== Escherichia coli Cytochrome bo(3) ubiquinol oxidase subunit 1 (cyoB) [P0ABI8] ==

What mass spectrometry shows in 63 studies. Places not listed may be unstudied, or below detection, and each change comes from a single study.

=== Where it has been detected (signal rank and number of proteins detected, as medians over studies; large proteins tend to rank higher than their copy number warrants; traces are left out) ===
- biofilm	#390 of 2100 (2 studies, 380 to 400)
- cultured cells	#400 of 1700 (49 studies, middle half 280 to 680)
- cultured cells (Escherichia coli with Piromyces finnis)	#400 of 1600 (1 study)
- bdelloplasts (Escherichia coli with Bdellovibrio bacteriovorus)	#320 of 670 (1 study)
- cultured cells (Escherichia coli with Escherichia phage hildybeyeler)	#850 of 2400 (1 study)
- cultured cells (Escherichia coli with Escherichia virus T7)	#1300 of 2700 (1 study)

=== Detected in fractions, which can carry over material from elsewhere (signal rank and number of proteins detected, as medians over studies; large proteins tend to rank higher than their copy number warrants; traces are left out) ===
- cultured cells, membrane vesicles, gradient fraction 4	#74 of 2000 (1 study)
- cultured cells, membrane vesicles, gradient fraction 3	#76 of 1600 (1 study)
- cultured cells, membrane vesicles, gradient fraction 5	#93 of 2000 (1 study)
- cultured cells, membrane vesicles, gradient fraction 6	#110 of 2000 (1 study)
- cultured cells, membranes	#110 of 1600 (2 studies, 55 to 160)
- cultured cells, membrane vesicles, gradient fraction 2	#74 of 760 (1 study)
- cultured cells, inclusion bodies	#120 of 1100 (1 study)
- cultured cells, membrane vesicles, gradient fraction 7	#150 of 2000 (1 study)
- cultured cells, outer membrane	#74 of 400 (1 study)
- cultured cells, 50S ribosomal particles	#120 of 860 (1 study)
- cultured cells, Tris/SDS-soluble fraction	#100 of 650 (1 study)
- cultured cells, membrane vesicles, gradient fraction 11	#220 of 1900 (1 study)
- cultured cells, membrane vesicles, gradient fraction 8	#270 of 2000 (1 study)
- cultured cells, 40S particles	#200 of 1000 (1 study)
- cultured cells, 30S ribosomal particles	#210 of 1000 (1 study)
- cultured cells, Tris/Triton X-100-soluble fraction	#220 of 820 (1 study)
- cultured cells, protein aggregates	#420 of 2400 (1 study)
- cultured cells, insoluble fraction	#420 of 2000 (2 studies, 250 to 590)

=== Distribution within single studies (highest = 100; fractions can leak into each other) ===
- fractions of cultured cells: membrane vesicles, gradient fraction 4 100, membrane vesicles, gradient fraction 3 90, membrane vesicles, gradient fraction 5 74, membrane vesicles, gradient fraction 2 69, down to membrane vesicles 27
- fractions of cultured cells: Tris/SDS-soluble fraction 100, Tris/Triton X-100-soluble fraction 44

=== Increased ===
- Escherichia coli MG1655 cells grown in LB; dnaKJ deletion vs wild type: 1.9-fold (n=2)
- Escherichia coli MG1655 cells grown in LB; dnaKJ and lon deletion vs wild type: 1.6-fold (n=2)
- Escherichia coli W3110 Δrha cells carrying a rhamnose-inducible expression vector, grown in LB; periplasmic hGH production (OmpA signal peptide) vs empty vector: quantified only in OmpA-hGH (n=3)
- uropathogenic Escherichia coli CFT073 cells grown in MOPS glucose minimal medium; fur ryhB double deletion vs wild type, aerobic growth: 3.4-fold (n=3)
- uropathogenic Escherichia coli CFT073 cells grown in MOPS glucose minimal medium; aerobic vs anaerobic growth, wild type: 8.5-fold (n=3)
- Escherichia coli K-12 MG1655 cells grown in MOPS glucose minimal medium; fur deletion vs wild type, aerobic growth: 2.2-fold (n=3)
- Escherichia coli K-12 MG1655 cells grown in MOPS glucose minimal medium; fur ryhB double deletion vs wild type, aerobic growth: 3.9-fold (n=3)
- Escherichia coli K-12 MG1655 cells grown in MOPS glucose minimal medium; aerobic vs anaerobic growth, wild type: 17-fold (n=3)
- OOPS interphase (protein-RNA adducts) from UV-cross-linked Escherichia coli cells; RNase digestion vs no RNase: 2.7-fold (n=4)
- Escherichia coli K-12 MG1655 cultures; lon E240K suppressor vs rnpA49 parent, both at 30 C: 1.3-fold (n=2)
- Escherichia coli K-12 MG1655 cultures; 5x rnpA49 amplification vs rnpA49 parent, both at 30 C: 1.6-fold (n=2)
- Escherichia coli BW25113 cells grown anaerobically in LB with nitrate; 2,2'-dipyridyl (iron chelation) vs no chelator, in tusA deletion: 1.6-fold (n=3)
- formatotrophic engineered Escherichia coli strains carrying a mevalonate pathway plasmid, grown on formate and glucose; K4M-derived strains (cnFDH) vs K4e parent (psFDH), during mevalonate production: 1.8-fold (n=4)
- engineered formatotrophic Escherichia coli K4 strains carrying the mevalonate pathway plasmid; K4M* strain vs K4e parental strain, during mevalonate production: 1.5-fold (n=4)
- engineered formatotrophic Escherichia coli K4 strains carrying the mevalonate pathway plasmid; evolved K4Me1 vs K4e parental strain, during mevalonate production: 1.8-fold (n=4)
- engineered formatotrophic Escherichia coli K4 strains carrying the mevalonate pathway plasmid; evolved K4Me2 vs K4e parental strain, during mevalonate production: 2.1-fold (n=4)
- engineered formatotrophic Escherichia coli K4 strains; K4M* strain vs K4e parental strain: 1.6-fold (n=3); this study has 2 more such comparisons
- Escherichia coli BW25113 cells grown in M9 minimal medium; glucose plus casamino acids vs glucose only, wild type: 1.6-fold (n=3)
- Escherichia coli BW25113 cells grown in M9 minimal medium; glucose plus casamino acids vs glucose only, argR deletion: 1.5-fold (n=3)
- Escherichia coli cells grown in M9 minimal medium; glucose plus casamino acids vs glucose only, strain LY177: quantified only in LY177 CAA (n=3)
- cultured Escherichia coli K-12 MG1655 cells grown in LB broth; lyophilized vs flash-frozen cell pellets before bead-beating: 3.1-fold (n=5)

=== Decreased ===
- Escherichia coli K-12 DH5α cells grown in M9LB medium; early stationary phase vs exponential phase: 1.7-fold (n=3)
- OOPS interphase (protein-RNA adducts) from UV-cross-linked Escherichia coli K-12 DH5α cells grown in M9LB medium; early stationary phase vs exponential phase: 1.5-fold (n=3)
- Escherichia coli ATCC 25922 grown to early stationary phase in Mueller-Hinton broth; nitroxoline-resistant mutant M1 vs wild type: 3.7-fold (n=4)
- Escherichia coli ATCC 25922 grown to early stationary phase in Mueller-Hinton broth; nitroxoline-resistant mutant M7 vs wild type: 2.7-fold (n=4)
- Escherichia coli ATCC 25922 grown to early stationary phase in Mueller-Hinton broth; nitroxoline-resistant mutant M10 vs wild type: 2.2-fold (n=4)
- Escherichia coli cells grown in M9 minimal medium; strain LY177 vs strain BW25113, both in glucose: quantified only in BW25113 glucose (n=3)

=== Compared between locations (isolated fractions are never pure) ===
- Escherichia coli K-12 MG1655 cells grown in LB to early stationary phase; Tris/Triton X-100-soluble fraction vs Tris-soluble fraction: quantified only in Triton-soluble (n=3)
- Escherichia coli K-12 MG1655 cells grown in LB to early stationary phase; Tris/SDS-soluble fraction vs Tris-soluble fraction: quantified only in SDS-soluble (n=3)